Glutamate dehydrogenase (Glud1) in Cavia porcellus [H0V4U2]

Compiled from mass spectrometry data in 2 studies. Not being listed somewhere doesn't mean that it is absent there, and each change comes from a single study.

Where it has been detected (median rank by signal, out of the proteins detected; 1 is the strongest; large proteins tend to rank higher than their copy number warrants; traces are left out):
choroid; no. 360 of 6700 (1 study)
sclera; no. 360 of 6100 (1 study)
retina; no. 550 of 6600 (1 study)
cochlea; no. 400 of 1300 (1 study)